== Triticum aestivum P81713, Bowman-Birk type trypsin inhibitor ==

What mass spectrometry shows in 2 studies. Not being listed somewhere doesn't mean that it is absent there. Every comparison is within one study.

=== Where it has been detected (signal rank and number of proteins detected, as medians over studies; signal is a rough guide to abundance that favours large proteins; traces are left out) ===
sourdough bread (microbial community with Triticum aestivum) — rank 100 of 1800 (1 study)
wheat flour — rank 110 of 1900 (1 study)
yeast bread (Triticum aestivum with Saccharomyces cerevisiae) — rank 110 of 1400 (1 study)
sourdough (microbial community with Triticum aestivum) — rank 160 of 2500 (1 study)

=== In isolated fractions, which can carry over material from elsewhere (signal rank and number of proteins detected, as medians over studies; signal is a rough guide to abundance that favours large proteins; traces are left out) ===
grain flour, albumin/globulin extract — rank 81 of 530 (1 study)